# Mus musculus Map1s, Microtubule-associated protein 1S (entries 1 to 186 of 373)

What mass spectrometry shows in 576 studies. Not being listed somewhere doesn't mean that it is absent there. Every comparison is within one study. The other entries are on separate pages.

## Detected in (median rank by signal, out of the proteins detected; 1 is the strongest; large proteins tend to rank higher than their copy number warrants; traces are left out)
* induced regulatory T cells — #300 of 3800 (1 study)
* bone marrow inflammatory monocytes — #600 of 6700 (1 study)
* MH22a cells — #610 of 6300 (1 study)
* liver sinusoidal endothelial cells — #880 of 6500 (1 study)
* glomeruli — #1100 of 9700 (1 study)
* skin fibroblasts — #830 of 5400 (1 study)
* E0771 cells — #910 of 6000 (1 study)
* hippocampal neurons — #1000 of 7300 (2 studies, 920 to 1200)
* bone marrow-derived macrophages — #870 of 5100 (11 studies, middle half 680 to 1100)
* LLC cells — #980 of 5500 (1 study)
* pluripotent stem cells — #1100 of 7000 (1 study)
* gonadal white adipocytes — #1200 of 7600 (1 study)
* embryonic cerebral cortex — #1100 of 6200 (2 studies, 750 to 1400)
* preosteoclasts — #1000 of 5600 (1 study)
* naive CD4+ T cells — #900 of 4200 (2 studies, 630 to 1200)
* thalamus — #1300 of 8800 (1 study)
* olfactory bulb — #890 of 3600 (3 studies, 620 to 2300)
* neuroblastoma tumor — #1300 of 8200 (2 studies, 1300 to 1400)
* podocytes — #1100 of 5500 (2 studies, 760 to 1400)
* MutuDC cells — #1200 of 6400 (1 study)
* Neuro-2a cells — #1200 of 6900 (3 studies, 780 to 2000)
* lung adenocarcinoma cells — #1100 of 5500 (1 study)
* spermatogonia — #1100 of 5900 (2 studies, 1100 to 1200)
* spinal cord neural stem cells — #1100 of 5400 (1 study)
* microglia — #1200 of 6000 (9 studies, middle half 960 to 1700)
* MEF cells — #1100 of 5100 (1 study)
* kidney glomerulus — #1400 of 8800 (1 study)
* cytotoxic T cells — #1200 of 6600 (5 studies, 1200 to 1800)
* embryo — #1200 of 5700 (1 study)
* hypothalamus — #1200 of 6000 (7 studies, 830 to 1600)
* mast cells — #1300 of 6600 (1 study)
* IMG microglial cells — #1400 of 7700 (2 studies, 990 to 1700)
* neural progenitor cells — #1100 of 4600 (2 studies, 810 to 1300)
* activated CD4+ T cells — #1100 of 4600 (2 studies, 950 to 1200)
* retinal progenitor cells — #1100 of 4700 (1 study)
* spinal cord macrophages — #1500 of 8400 (1 study)
* cortical thymic epithelial cells — #890 of 2900 (1 study)
* liver endothelial cells — #1100 of 4100 (1 study)
* dentate gyrus — #1000 of 3800 (2 studies)
* thoracic aorta — #1500 of 7900 (1 study)
* CGR8 cells — #1300 of 6000 (1 study)
* BV-2 cells — #1300 of 6100 (4 studies, 1000 to 2400)
* bEnd.3 cells — #1200 of 5300 (2 studies, 1100 to 1400)
* cardiac outflow tract — #1300 of 6200 (1 study)
* muscle satellite cells — #880 of 2700 (1 study)
* pancreatic islets — #1400 of 7200 (4 studies, 1100 to 3000)
* cortical astrocytes — #1400 of 6500 (1 study)
* primary neurons — #1600 of 9200 (1 study)
* inhibitory forebrain neurons — #1100 of 3800 (1 study)
* tenocytes — #1400 of 6200 (1 study)
* pericytes — #1200 of 5000 (1 study)
* mini-oocytes — #1400 of 6000 (1 study)
* hepatocellular carcinoma tumor — #580 of 1100 (1 study)
* NSC-34 cells — #1400 of 6300 (1 study)
* activated B cells — #1600 of 7800 (2 studies, 1400 to 1700)
* thymus — #1600 of 7800 (3 studies, 1400 to 1900)
* LM3 cells — #1300 of 5800 (1 study)
* bone marrow monocytes — #1100 of 4100 (1 study)
* glomerular endothelial cells — #1100 of 4000 (1 study)
* muscle stem cells — #1400 of 5900 (2 studies, 870 to 1900)
* embryonic fibroblasts — #1400 of 5900 (22 studies, middle half 1100 to 2000)
* Hepa 1-6 cells — #1600 of 7800 (1 study)
* B16-F10 cells — #1600 of 7400 (1 study)
* blood progenitor cells — #1700 of 8300 (1 study)
* Th2 cells — #1600 of 7200 (2 studies, 1300 to 1800)
* posterior presomitic mesoderm — #1600 of 7400 (1 study)
* somites — #1600 of 7500 (1 study)
* anterior presomitic mesoderm — #1600 of 7500 (1 study)
* fibroblasts — #1500 of 6400 (2 studies, 1200 to 1800)
* J774A.1 cells — #1400 of 5900 (1 study)
* nucleus accumbens — #1400 of 5400 (1 study)
* RAW264.7 cells — #1400 of 5300 (3 studies, 1300 to 1700)
* N9 microglia — #1500 of 6300 (1 study)
* testis — #1500 of 6600 (6 studies, 1300 to 2500)
* Ba/F3 cells — #1300 of 4900 (3 studies, 1300 to 1400)
* gonadal adipose tissue — #1500 of 6400 (1 study)
* embryo head — #1600 of 7400 (1 study)
* cultured hippocampal neurons — #1300 of 4400 (1 study)
* gastruloids — #1400 of 5000 (1 study)
* adipose tissue — #1600 of 6500 (1 study)
* head — #1500 of 5800 (1 study)
* CD8+ T cells — #1600 of 6500 (15 studies, middle half 1200 to 1800)
* cultured microglia — #1600 of 7000 (1 study)
* lung fibroblasts — #1700 of 7100 (1 study)
* BMA3.1A7 cells — #1500 of 5500 (1 study)
* hepatoma cells — #1900 of 8600 (1 study)
* cortical neurons — #1500 of 5500 (7 studies, 910 to 2000)
* activated splenocytes — #1400 of 5000 (1 study)
* cortex — #1500 of 5400 (2 studies, 990 to 2000)
* subcutaneous white adipose tissue — #1600 of 6100 (3 studies, 1500 to 1900)
* primary myoblasts — #1500 of 5000 (2 studies, 760 to 2200)
* MPC3 cells — #1000 of 2500 (1 study)
* spinal cord stem cell cultures — #1500 of 4900 (1 study)
* spermatocytes — #1700 of 7000 (1 study)
* brain — #1500 of 5300 (41 studies, middle half 1200 to 2100)
* tendon — #1000 of 2300 (1 study)
* CLU177 cells — #1400 of 4100 (1 study)
* spleen — #1800 of 7500 (9 studies, middle half 1600 to 2200)
* neocortex — #1500 of 5100 (1 study)
* lymph node T cells — #1800 of 7000 (1 study)
* AML cells — #1600 of 5600 (1 study)
* embryonic stem cells — #1500 of 5000 (25 studies, middle half 1100 to 2100)
* Hoxb8-derived macrophages — #1600 of 5100 (2 studies, 1200 to 1900)
* cortical neurons (Mus musculus with West Nile virus) — #1500 of 4800 (1 study)
* B cells — #1700 of 6000 (3 studies, 1200 to 1800)
* neural stem cells — #1400 of 4000 (3 studies, 1200 to 1500)
* corpus callosum — #1600 of 5100 (2 studies, 1200 to 1900)
* neural retina — #1700 of 6200 (2 studies, 1500 to 2000)
* cardiac endothelial cells — #1000 of 2100 (1 study)
* CD4+ T cells — #1900 of 7100 (7 studies, 1300 to 2500)
* NIH-3T3 cells — #1600 of 4900 (7 studies, 940 to 2300)
* bone marrow — #2000 of 7600 (2 studies, 1200 to 2800)
* lens — #1200 of 3100 (2 studies, 1200 to 1300)
* lung — #1800 of 6300 (14 studies, middle half 1500 to 2300)
* C2C12 cells — #1800 of 6100 (2 studies, 1500 to 2000)
* peripheral nerve — #1200 of 2900 (1 study)
* C2C12 myotubes — #1400 of 3700 (4 studies, 1200 to 1600)
* sciatic nerve — #1700 of 5500 (6 studies, 1100 to 2300)
* T-cell blasts — #1500 of 4100 (1 study)
* reprogrammed hepatocytes — #1400 of 3800 (1 study)
* prefrontal cortex — #1800 of 5600 (4 studies, 1200 to 2300)
* kidney medullary cells — #1500 of 4200 (1 study)
* glomerulus — #1700 of 5100 (4 studies, 820 to 2300)
* Pfa1 embryonic fibroblasts — #1300 of 2800 (1 study)
* TtT/GF cells — #1100 of 2000 (1 study)
* cerebral cortex — #1700 of 5000 (13 studies, middle half 1400 to 2300)
* hippocampus — #1600 of 4300 (40 studies, middle half 1200 to 1900)
* cancer-associated fibroblasts — #1800 of 5500 (1 study)
* visceral adipose tissue — #1900 of 6300 (2 studies, 1400 to 2400)
* bone marrow-derived dendritic cells (Mus musculus with Murine coronavirus) — #1200 of 2600 (1 study)
* alveolar macrophages — #1600 of 4000 (1 study)
* immortalized bone marrow-derived macrophages — #1700 of 4400 (5 studies, 1000 to 1900)
* subcutaneous adipose tissue — #2000 of 6200 (2 studies, 1400 to 2600)
* mIMCD-3 cells — #1800 of 5100 (2 studies, 1700 to 1900)
* peritoneal macrophages — #2100 of 6800 (1 study)
* ileum — #2000 of 6100 (1 study)
* cortico-hippocampal neurons — #1600 of 3800 (1 study)
* Th17 cells — #1700 of 4600 (2 studies, 1600 to 1900)
* tail tendon — #1200 of 2300 (1 study)
* reticulocytes — #1200 of 2000 (1 study)
* epididymal white adipose tissue — #1900 of 5500 (4 studies, 1600 to 2900)
* ovary — #2100 of 6900 (2 studies, 2100 to 2200)
* spleen B cells — #2000 of 5900 (2 studies, 1800 to 2200)
* osteoclasts — #1500 of 3400 (1 study)
* lung tumor — #1800 of 5000 (2 studies, 1700 to 2000)
* large intestine — #2300 of 7300 (1 study)
* mixed forebrain culture — #1500 of 3300 (1 study)
* striatum — #2000 of 5400 (8 studies, middle half 1400 to 2500)
* proximal colon — #2100 of 5900 (1 study)
* distal colon — #2100 of 6000 (1 study)
* small cell lung cancer cells — #2000 of 5700 (1 study)
* fetal liver HSPCs — #1600 of 3300 (1 study)
* leukemia stem cells — #2100 of 6100 (2 studies)
* forebrain — #2400 of 7600 (1 study)
* peritoneal mast cells — #1900 of 4700 (1 study)
* T cells — #2200 of 6100 (3 studies, 1800 to 2400)
* macrophages — #2000 of 5500 (2 studies, 1700 to 2400)
* cortical cultures (Mus musculus with Human alphaherpesvirus 1) — #1800 of 4100 (1 study)
* lineage-negative bone marrow cells — #1800 of 4000 (1 study)
* ML-1 cells — #2400 of 7000 (1 study)
* naive CD8+ T cells — #2000 of 4700 (2 studies, 1500 to 2400)
* lens fiber cells — #1400 of 2300 (1 study)
* Y1 cells — #1700 of 3400 (1 study)
* immortalized macrophages — #1700 of 3400 (2 studies, 1200 to 2200)
* Hoxb8-FL cells — #1500 of 2600 (1 study)
* dorsal root ganglion — #2500 of 7900 (3 studies, 2200 to 3300)
* frontal cortex — #2100 of 5400 (2 studies, 1800 to 2400)
* Pfa1 cells — #1800 of 4100 (1 study)
* bone marrow neutrophils — #1800 of 4000 (3 studies, 1500 to 1900)
* retina — #2000 of 4500 (10 studies, middle half 1500 to 2200)
* forebrain excitatory neurons — #2000 of 4700 (1 study)
* synovial fluid cells — #1600 of 3100 (1 study)
* KPK cells — #1800 of 3700 (1 study)
* GT1-7 cells — #1800 of 3700 (1 study)
* calvarial osteoblasts — #2100 of 4800 (1 study)
* AML12 cells — #1900 of 4100 (3 studies, 1300 to 2100)
* cortical cultures — #2000 of 4200 (1 study)
* astrocytes — #2500 of 6800 (2 studies, 1900 to 3000)
* 3T3-L1 adipocytes — #1600 of 3000 (1 study)
* bone marrow-derived dendritic cells — #1600 of 2900 (2 studies, 1200 to 2100)
* lymph node fibroblastic reticular cells — #1600 of 2800 (1 study)
* splenic red pulp macrophages — #2500 of 6400 (1 study)
* diaphragm — #2400 of 6100 (1 study)
* natural killer cells — #2100 of 4600 (2 studies, 1900 to 2300)
* cerebellum — #2500 of 6300 (6 studies, 1700 to 3700)
* pancreatic cancer cells — #2600 of 7100 (1 study)